Insulator su(Hw) mRNA adaptor, isoform B (Isha), Drosophila melanogaster

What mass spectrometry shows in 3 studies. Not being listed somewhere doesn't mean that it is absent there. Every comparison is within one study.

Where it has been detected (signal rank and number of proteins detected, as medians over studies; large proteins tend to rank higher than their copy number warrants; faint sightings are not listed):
  testis; no. 3600 of 5700 (1 study)
  prepupa; no. 4000 of 6900 (1 study)

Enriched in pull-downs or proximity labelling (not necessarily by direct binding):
  oligo-dT polyA+ RNA pull-downs from Drosophila S2 cells; UV crosslinked vs non-crosslinked: 5.6x (n=3)